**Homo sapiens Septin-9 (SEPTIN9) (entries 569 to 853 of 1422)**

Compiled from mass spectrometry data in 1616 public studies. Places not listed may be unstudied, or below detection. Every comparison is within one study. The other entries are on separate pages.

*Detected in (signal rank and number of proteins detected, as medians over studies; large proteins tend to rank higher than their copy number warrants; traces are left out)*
- BxPC-3 cells  rank 600 of 3300 (3 studies, 240 to 610)
- urinary bladder  rank 580 of 3100 (2 studies, 530 to 630)
- HSC-6 cells  rank 600 of 3200 (1 study)
- NCI-H838 cells  rank 590 of 3100 (1 study)
- iPSC-derived midbrain dopaminergic neurons  rank 870 of 6800 (2 studies, 770 to 960)
- 293T cells (Homo sapiens with Severe acute respiratory syndrome coronavirus 2)  rank 920 of 7600 (1 study)
- H441 cells  rank 920 of 7600 (3 studies, 800 to 1700)
- monocytes (Homo sapiens with Zika virus)  rank 570 of 2800 (1 study)
- HGEK-16 gingival keratinocytes (Homo sapiens with Aggregatibacter aphrophilus with Aggregatibacter actinomycetemcomitans)  rank 610 of 3300 (1 study)
- SU-DIPGXIII cells  rank 550 of 2600 (1 study)
- RT-112 cells  rank 540 of 2600 (2 studies, 290 to 790)
- occipital cortex  rank 660 of 3800 (1 study)
- midbrain organoids  rank 710 of 4400 (2 studies, 390 to 1000)
- OVCAR-8 cells  rank 840 of 6000 (3 studies, 350 to 1200)
- HCC38 cells  rank 330 of 960 (1 study)
- HGEK-16 gingival keratinocytes (Homo sapiens with Aggregatibacter aphrophilus)  rank 620 of 3300 (1 study)
- kidney tubulointerstitium  rank 890 of 6800 (1 study)
- Mono-Mac-6 cells  rank 840 of 6000 (1 study)
- monocyte-derived mature dendritic cells (Homo sapiens with Human alphaherpesvirus 2)  rank 670 of 3900 (1 study)
- menstrual blood-derived mesenchymal stem cells  rank 390 of 1300 (1 study)
- peripheral blood AML blasts  rank 800 of 5500 (1 study)
- kidney cortex  rank 610 of 3100 (3 studies, 99 to 840)
- PL-21 cells  rank 820 of 5700 (1 study)
- intermediate monocytes  rank 700 of 4100 (1 study)
- endometrial organoids  rank 350 of 1100 (1 study)
- Hs 578T cells  rank 820 of 5600 (2 studies, 530 to 1100)
- femoral artery  rank 660 of 3600 (1 study)
- 3D bone model  rank 640 of 3300 (1 study)
- tumor interstitial fluid  rank 410 of 1400 (2 studies, 310 to 510)
- A375R cells  rank 830 of 5600 (1 study)
- frontal lobe  rank 600 of 3000 (1 study)
- prostate  rank 560 of 2500 (3 studies, 410 to 790)
- MM6 cells  rank 850 of 5900 (1 study)
- trigeminal ganglion  rank 530 of 2300 (1 study)
- colon goblet cells  rank 920 of 6800 (1 study)
- glioblastoma stem cells  rank 610 of 2900 (2 studies, 430 to 780)
- umbilical vein endothelial cells  rank 720 of 4100 (6 studies, 460 to 1600)
- pancreatic tumor stroma  rank 490 of 1900 (1 study)
- air-liquid interface bronchial epithelial cultures (Homo sapiens with Rhinovirus C)  rank 490 of 1900 (1 study)
- 293T cells  rank 980 of 7600 (1 study)
- NCI-H929 cells  rank 1000 of 8500 (1 study)
- DKFZ-BT40 cells  rank 850 of 5600 (1 study)
- OCI-AML2 cells  rank 890 of 6100 (1 study)
- Huh1 cells  rank 870 of 5900 (2 studies, 760 to 990)
- H460 cells  rank 790 of 4800 (2 studies, 600 to 970)
- BEAS-2B cells  rank 570 of 2500 (3 studies, 420 to 640)
- H1975 cells  rank 630 of 3000 (1 study)
- A549-ACE2 cells (Homo sapiens with Severe acute respiratory syndrome-related coronavirus)  rank 870 of 5700 (1 study)
- upper respiratory tract swabs (Homo sapiens with Severe acute respiratory syndrome coronavirus 2)  rank 400 of 1200 (1 study)
- LNCaP cells  rank 730 of 4000 (7 studies, 490 to 1100)
- head and neck squamous cell carcinoma tumor  rank 1100 of 9200 (1 study)
- dermal lymphatic endothelial cells  rank 800 of 4600 (1 study)
- pancreatic ductal adenocarcinoma cells  rank 440 of 1400 (1 study)
- LUHMES cells  rank 800 of 4700 (2 studies, 730 to 880)
- OE33 cells  rank 790 of 4600 (2 studies, 690 to 890)
- dermis  rank 560 of 2300 (3 studies, 500 to 1100)
- seminal vesicle  rank 500 of 1800 (1 study)
- anus  rank 600 of 2600 (1 study)
- temporal artery  rank 760 of 4200 (1 study)
- HUVEC  rank 920 of 6000 (7 studies, 450 to 1100)
- HEK293T cells (Homo sapiens with Human immunodeficiency virus 2)  rank 340 of 820 (1 study)
- endothelial cells  rank 610 of 2700 (2 studies, 230 to 990)
- PLB-985 cells  rank 910 of 5900 (1 study)
- dental pulp  rank 350 of 870 (1 study)
- U1 cells (Homo sapiens with Human immunodeficiency virus 1)  rank 960 of 6400 (1 study)
- terminal ileum  rank 470 of 1500 (1 study)
- mural thrombus  rank 500 of 1700 (1 study)
- HCT-15 cells  rank 920 of 5900 (2 studies, 590 to 1300)
- CuFi-5 cells  rank 730 of 3700 (1 study)
- temporal lobe  rank 740 of 3800 (1 study)
- Caki-1 cells  rank 560 of 2200 (3 studies, 260 to 690)
- OCI-AML5 cells  rank 920 of 5900 (1 study)
- LS174T cells  rank 830 of 4700 (2 studies, 560 to 1100)
- SIG-M5 cells  rank 930 of 5800 (1 study)
- thoracic aorta  rank 1000 of 6800 (1 study)
- lung microvascular endothelial cells  rank 820 of 4600 (1 study)
- right atrium  rank 880 of 5200 (2 studies, 770 to 1000)
- bone marrow leukemic blasts  rank 570 of 2200 (1 study)
- cardiac organoids  rank 880 of 5200 (2 studies, 840 to 930)
- lymph node  rank 550 of 2000 (1 study)
- AC16 cells  rank 980 of 6500 (2 studies, 870 to 1100)
- A673 cells  rank 940 of 5900 (2 studies, 570 to 1300)
- oocytes  rank 540 of 1900 (1 study)
- exocrine pancreas parenchyma  rank 610 of 2500 (1 study)
- RKO cells  rank 800 of 4200 (7 studies, 580 to 1300)
- epidermal keratinocytes  rank 670 of 2900 (3 studies, 440 to 1800)
- CD34+ bone marrow cells  rank 790 of 4100 (1 study)
- T-ALL cells  rank 850 of 4800 (2 studies, 710 to 990)
- proximal colon  rank 490 of 1600 (1 study)
- rectal cancer  rank 780 of 4000 (1 study)
- distal colon  rank 490 of 1600 (1 study)
- cortex-derived Silk-Ovarioids  rank 300 of 580 (1 study)
- HFF cells infected with parasites (Toxoplasma gondii with Homo sapiens)  rank 790 of 4000 (1 study)
- U-87 MG cells  rank 680 of 3000 (3 studies, 520 to 1400)
- kidney  rank 690 of 3100 (8 studies, middle half 620 to 750)
- peripheral nerve  rank 260 of 450 (1 study)
- medulla-derived Silk-Ovarioids  rank 300 of 580 (1 study)
- HEK293 cells  rank 910 of 5300 (50 studies, middle half 730 to 1200)
- coronary artery endothelial cells  rank 780 of 3900 (4 studies, 420 to 1500)
- OCI-AML3 cells  rank 890 of 5100 (2 studies, 820 to 970)
- blood outgrowth endothelial cells  rank 1100 of 8300 (1 study)
- tear fluid  rank 700 of 3100 (4 studies, 540 to 1400)
- low-grade serous ovarian cancer cells  rank 740 of 3400 (1 study)
- leukemic stem/progenitor cells  rank 1100 of 7800 (1 study)
- heart left ventricle  rank 840 of 4300 (4 studies, 560 to 1300)
- HepaRG cells  rank 600 of 2200 (3 studies, 400 to 640)
- germinal vesicle oocytes  rank 1000 of 6000 (1 study)
- peripheral blood leukocytes  rank 820 of 4100 (1 study)
- HEL92.1.7 cells  rank 990 of 5800 (1 study)
- NCI-H23 cells  rank 960 of 5400 (2 studies, 810 to 1100)
- myocardium  rank 1000 of 6000 (1 study)
- brain microvascular endothelial cells  rank 950 of 5300 (3 studies, 670 to 1100)
- endothelial colony forming cells  rank 1200 of 8300 (1 study)
- KG-1a cells  rank 1000 of 6000 (1 study)
- ileal surface epithelium  rank 430 of 1100 (1 study)
- amnion  rank 610 of 2100 (1 study)
- N/TERT-1 keratinocytes  rank 1100 of 6900 (1 study)
- left atrium  rank 960 of 5300 (1 study)
- HEK293 Flp-In cells  rank 1200 of 8400 (1 study)
- skin organoid epidermis  rank 1100 of 7100 (1 study)
- HD-MB03 cells  rank 880 of 4300 (2 studies, 840 to 920)
- iPSC-derived skeletal muscle cells  rank 460 of 1200 (1 study)
- KM12L4a cells  rank 1000 of 5600 (1 study)
- pancreatic islets  rank 920 of 4700 (3 studies, 550 to 1800)
- embryo  rank 460 of 1200 (1 study)
- circulating osteoprogenitor cells  rank 720 of 2900 (1 study)
- proximal tubular epithelial cells  rank 1100 of 6400 (1 study)
- breast  rank 650 of 2300 (6 studies, 330 to 690)
- epidermis of skin equivalent  rank 820 of 3700 (1 study)
- carotid atherosclerotic plaque  rank 750 of 3000 (2 studies, 420 to 1100)
- LN-18 cells  rank 650 of 2300 (1 study)
- occipital artery  rank 890 of 4200 (1 study)
- TEX cells  rank 1100 of 6800 (1 study)
- maternal-fetal contact region  rank 480 of 1200 (1 study)
- Expi293F cells  rank 810 of 3400 (1 study)
- decidua  rank 600 of 1900 (1 study)
- sural nerve  rank 420 of 920 (1 study)
- ascending colon  rank 660 of 2300 (1 study)
- sonicate fluid  rank 730 of 2700 (1 study)
- alveolar type 2 epithelial cells  rank 710 of 2600 (1 study)
- appendix  rank 630 of 2000 (1 study)
- THP-1 macrophages  rank 970 of 4800 (9 studies, middle half 520 to 1100)
- BT40 cells  rank 960 of 4600 (1 study)
- neutrophils  rank 760 of 2900 (5 studies, 300 to 990)
- ES-2 cells  rank 980 of 4800 (1 study)
- gastric tumor tissue immune cells  rank 570 of 1600 (1 study)
- transplanted colon organoids  rank 980 of 4700 (1 study)
- LM3 cells  rank 1000 of 5300 (1 study)
- ECRF24 cells  rank 820 of 3300 (1 study)
- jejunal enteroids  rank 1200 of 6700 (1 study)
- HMEC-1 cells  rank 830 of 3300 (1 study)
- iPSC-derived dopaminergic neurons  rank 1300 of 8800 (1 study)
- patient-derived tumoroids  rank 1200 of 6600 (1 study)
- AMO-1 cells  rank 910 of 3900 (2 studies, 710 to 1100)
- RPMI-8226 cells  rank 1100 of 6200 (2 studies, 720 to 1600)
- epidermis  rank 690 of 2300 (3 studies, 640 to 940)
- gingival crevicular fluid (Homo sapiens with microbial community)  rank 720 of 2500 (1 study)
- gingival epithelial cells  rank 490 of 1100 (1 study)
- THP-1 cells (Homo sapiens with Mycobacterium marinum)  rank 810 of 3100 (1 study)
- infrarenal aorta  rank 710 of 2300 (1 study)
- HT-1080 cells  rank 1000 of 5000 (5 studies, 730 to 1100)
- liver microtissues  rank 530 of 1300 (1 study)
- Purkinje cells  rank 850 of 3400 (1 study)
- epithelial cells  rank 790 of 2900 (1 study)
- uterosacral ligament  rank 440 of 870 (1 study)
- double-positive cells  rank 1100 of 5800 (1 study)
- T-REx-293 cells  rank 1200 of 7100 (2 studies, 1200 to 1300)
- chorionic villi  rank 580 of 1500 (1 study)
- SW1710 cells  rank 750 of 2500 (1 study)
- HEK293T cells  rank 1100 of 5200 (47 studies, middle half 740 to 1500)
- SCC-25 cells  rank 850 of 3300 (1 study)
- bile duct  rank 790 of 2800 (2 studies, 520 to 1100)
- ACH-3P cells  rank 770 of 2600 (1 study)
- VM-Cub-1 cells  rank 740 of 2400 (1 study)
- K562 cells  rank 1200 of 5900 (21 studies, middle half 800 to 1500)
- HBLAK cells  rank 750 of 2400 (1 study)
- liver  rank 1000 of 4700 (20 studies, middle half 960 to 1300)
- SUP-T1 cells  rank 800 of 2700 (2 studies, 740 to 860)
- colorectal adenoma  rank 1100 of 5200 (2 studies, 1100 to 1200)
- cardiac microtissue  rank 880 of 3300 (1 study)
- H1688 cells  rank 720 of 2200 (1 study)
- macrophages  rank 930 of 3600 (2 studies, 800 to 1100)
- U937 cells  rank 1200 of 6100 (4 studies, 640 to 2200)
- MKL-1 cells (Homo sapiens with Merkel cell polyomavirus)  rank 980 of 3900 (1 study)
- meningioma  rank 720 of 2100 (1 study)
- dorsal subventricular zone  rank 440 of 770 (1 study)
- subcutaneous adipose tissue  rank 980 of 3900 (3 studies, 470 to 1200)
- primary hepatocytes  rank 1200 of 5400 (2 studies, 1100 to 1200)
- MOLM-13 cells  rank 1200 of 5800 (3 studies, 1000 to 2100)
- NLF cells  rank 940 of 3600 (1 study)
- LNCaP-abl cells  rank 690 of 1900 (1 study)
- SET-2 cells  rank 1200 of 5900 (1 study)
- myospheres  rank 790 of 2500 (1 study)
- Flp-In 293 cells  rank 1400 of 7700 (1 study)
- SiHa cells  rank 600 of 1400 (1 study)
- diffuse intrinsic pontine glioma cells  rank 820 of 2600 (1 study)
- C3A cells  rank 940 of 3400 (1 study)
- PEO1 cells  rank 1300 of 6300 (1 study)
- retina  rank 1000 of 4100 (2 studies, 930 to 1100)
- vertebra  rank 1200 of 5700 (1 study)
- breast lobules  rank 490 of 900 (1 study)
- placenta  rank 660 of 1600 (3 studies, 560 to 1500)
- internal thoracic artery endothelial cells  rank 900 of 3000 (1 study)
- spinal cord  rank 470 of 820 (1 study)
- UMRC-2 cells  rank 810 of 2400 (1 study)
- iPSC-derived neural stem cells  rank 640 of 1500 (1 study)
- 22Rv1 cells  rank 1200 of 5100 (9 studies, middle half 620 to 1500)
- NB4 cells  rank 1200 of 4900 (2 studies, 940 to 1400)
- KBM-7 cells  rank 1400 of 7500 (1 study)
- AML blasts  rank 1300 of 5800 (2 studies, 840 to 1700)
- lateral ganglionic eminence  rank 470 of 770 (1 study)
- iPSC-derived neural stem cells (Homo sapiens with Dengue virus)  rank 660 of 1500 (1 study)
- 2-cell embryo  rank 1300 of 6100 (1 study)
- medial ganglionic eminence  rank 470 of 760 (1 study)
- platelets  rank 1000 of 3500 (5 studies, 470 to 1200)
- HL-60 cells  rank 1200 of 4500 (6 studies, 710 to 1900)
- OV81.2 cells  rank 1500 of 7200 (1 study)
- gingiva  rank 660 of 1400 (1 study)
- bone marrow plasma cells  rank 1200 of 4900 (2 studies, 1100 to 1400)
- UT-7 cells  rank 1300 of 5900 (1 study)
- H1944 cells  rank 910 of 2700 (1 study)
- uterine fluid  rank 870 of 2400 (1 study)
- pancreas  rank 1200 of 4500 (5 studies, 480 to 1500)
- left ventricle  rank 1300 of 5000 (5 studies, 940 to 1900)
- bone marrow  rank 1100 of 3800 (2 studies, 1000 to 1200)
- Huh-7 Lunet cells  rank 930 of 2700 (1 study)
- exocrine pancreas  rank 1400 of 5800 (2 studies, 1100 to 1600)
- dermal interstitial fluid  rank 640 of 1300 (1 study)
- skull  rank 1300 of 5100 (1 study)
- jejunal enterocytes  rank 1400 of 6200 (1 study)
- cortical plate  rank 930 of 2600 (1 study)
- blood  rank 1100 of 3400 (1 study)
- THP-1 cells  rank 1200 of 4400 (18 studies, middle half 960 to 1500)
- Huh7 xenograft tumor (Homo sapiens with Mus musculus)  rank 1200 of 4400 (1 study)
- jejunal mucosa  rank 1500 of 6400 (1 study)
- 3D intestinal model  rank 610 of 1100 (1 study)
- NBL-S cells  rank 1200 of 3900 (1 study)
- adrenal medulla  rank 940 of 2400 (1 study)
- skeletal muscle organoids  rank 580 of 920 (1 study)
- HEK293T cells (Homo sapiens with Human immunodeficiency virus 1)  rank 540 of 800 (1 study)
- pheochromocytoma cells  rank 1200 of 3600 (1 study)
- thyroid  rank 860 of 1900 (3 studies, 360 to 1500)
- aortic valve  rank 1200 of 3800 (1 study)
- low-density neutrophils  rank 1100 of 3200 (1 study)
- hepatocyte spheroids  rank 1100 of 3200 (3 studies, 950 to 1100)
- tumor-associated macrophages  rank 1400 of 4700 (2 studies, 310 to 2400)
- cortical neurons  rank 930 of 2200 (1 study)
- esophagus  rank 1100 of 2800 (6 studies, 590 to 1200)
- duodenum  rank 730 of 1300 (2 studies, 720 to 740)
- SQ20B cells  rank 1100 of 3200 (1 study)
- bile  rank 900 of 2000 (2 studies, 830 to 980)
- neurons  rank 1500 of 5800 (1 study)
- surgical drain fluid  rank 830 of 1700 (1 study)
- JSQ-3 cells  rank 1200 of 3300 (1 study)
- leukocytes  rank 600 of 880 (1 study)
- epiretinal membrane  rank 690 of 1200 (1 study)
- 143B cells  rank 1400 of 4500 (1 study)
- muscle-tendon tissue  rank 1100 of 3000 (1 study)
- nasal secretions  rank 760 of 1400 (1 study)
- BT12 cells  rank 1000 of 2400 (1 study)
- adipocytes  rank 1300 of 3700 (2 studies, 430 to 2100)
- HCC827 cells  rank 1400 of 4500 (2 studies, 600 to 2200)
- 3D intestinal model (Homo sapiens with Entamoeba histolytica)  rank 740 of 1200 (1 study)
- blood platelets  rank 920 of 1900 (3 studies, 770 to 930)
- stratum corneum  rank 1300 of 3500 (1 study)
- left atrial appendage  rank 980 of 2200 (1 study)
- ML-2 cells  rank 1600 of 5800 (1 study)
- MEG-01 cells  rank 1800 of 7300 (2 studies, 1700 to 1900)
- carotid artery  rank 990 of 2200 (1 study)
- PeTa cells  rank 1300 of 3700 (1 study)
- visceral adipose tissue  rank 1000 of 2300 (3 studies, 710 to 1000)
- meninges  rank 1100 of 2800 (2 studies, 800 to 1500)
- amniotic fluid cells  rank 1100 of 2700 (1 study)
- MDA-MB-415 cells  rank 1400 of 4000 (1 study)
- ocular surface  rank 870 of 1600 (1 study)
- interventricular septum  rank 1700 of 5400 (1 study)
- hepatocytes  rank 1300 of 3500 (7 studies, 1100 to 1600)
- pelvis  rank 1700 of 5400 (1 study)
- alveoli  rank 860 of 1400 (1 study)
- esophageal epithelium  rank 1100 of 2500 (1 study)
- MUTZ-3 cells  rank 1500 of 4200 (1 study)
- drain fluid  rank 900 of 1500 (1 study)
- Huh7 cells (Homo sapiens with Poliovirus)  rank 1000 of 1800 (1 study)
- gastric tumor tissue  rank 910 of 1500 (1 study)
- endometrium  rank 1500 of 4000 (1 study)